Title: PF3D7_1144600 (Transcription initiation factor IIF subunit beta, putative), Plasmodium falciparum

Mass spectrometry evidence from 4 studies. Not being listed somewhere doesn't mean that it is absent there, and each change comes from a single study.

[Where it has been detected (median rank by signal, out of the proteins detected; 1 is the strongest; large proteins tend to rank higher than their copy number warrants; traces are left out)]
- cultured cells (Plasmodium falciparum with Homo sapiens)  #680 of 2500 (1 study)
- cultured cells  #1500 of 3800 (2 studies, 1400 to 1600)
- asexual blood stage (Plasmodium falciparum with Homo sapiens)  #2300 of 5900 (1 study)
- gametocytes  #2200 of 4300 (1 study)